PI-Cer d38:4;O

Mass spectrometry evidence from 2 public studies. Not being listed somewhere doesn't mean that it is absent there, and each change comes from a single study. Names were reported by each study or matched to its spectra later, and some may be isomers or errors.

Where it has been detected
• basal ganglia (Mus musculus) — 2 studies
• cerebellum (Mus musculus) — 2 studies
• cerebral cortex (Mus musculus) — 2 studies
• hippocampus (Mus musculus) — 2 studies
• hypothalamus (Mus musculus) — 2 studies
• medulla (Mus musculus) — 2 studies
• midbrain (Mus musculus) — 2 studies
• olfactory bulb (Mus musculus) — 2 studies
• pons (Mus musculus) — 2 studies
• thalamus (Mus musculus) — 2 studies

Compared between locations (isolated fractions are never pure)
• brain regions of 92-week-old wild-type C57BL/6N mice; olfactory bulb vs cerebral cortex: 1.6× lower (n=15)